Title: RPS14 (Uncharacterized protein) in Gallus gallus

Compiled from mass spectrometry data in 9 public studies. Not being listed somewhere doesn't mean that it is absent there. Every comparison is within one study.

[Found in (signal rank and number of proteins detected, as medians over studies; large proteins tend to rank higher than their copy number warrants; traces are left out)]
- DT40 cells; no. 110 of 5100 (2 studies, 86 to 140)
- liver; no. 110 of 3300 (2 studies, 96 to 120)
- skeletal muscle; no. 64 of 1000 (1 study)
- chondrogenic micromass culture; no. 190 of 5900 (1 study)
- brain; no. 250 of 6300 (1 study)
- bursa of Fabricius (Gallus gallus with Reticuloendotheliosis virus); no. 990 of 5600 (1 study)
- embryonic fibroblasts; no. 770 of 2300 (1 study)
- breast muscle; no. 690 of 1300 (1 study)

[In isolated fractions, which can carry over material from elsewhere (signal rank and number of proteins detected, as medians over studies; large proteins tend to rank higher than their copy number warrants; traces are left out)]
- DT40 cells, chromatin; no. 44 of 4200 (1 study)

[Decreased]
- day 15 vs day 1 of chondrogenic culture, in chondrogenic micromass cultures from chicken embryonic limb bud chondroprogenitor cells: 1.9× (n=3)
- day 6 vs day 1 of chondrogenic culture, in chondrogenic micromass cultures from chicken embryonic limb bud chondroprogenitor cells: 2.9× (n=3)